## Thymosin beta (TMSB10), Felis catus

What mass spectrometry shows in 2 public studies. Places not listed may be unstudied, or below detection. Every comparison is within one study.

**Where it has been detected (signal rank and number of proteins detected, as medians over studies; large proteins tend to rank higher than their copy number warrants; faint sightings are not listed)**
connective tissue  rank 280 of 1800 (1 study)
adipose tissue  rank 190 of 350 (1 study)
blood serum  rank 460 of 1600 (1 study)
skeletal muscle  rank 1100 of 2100 (1 study)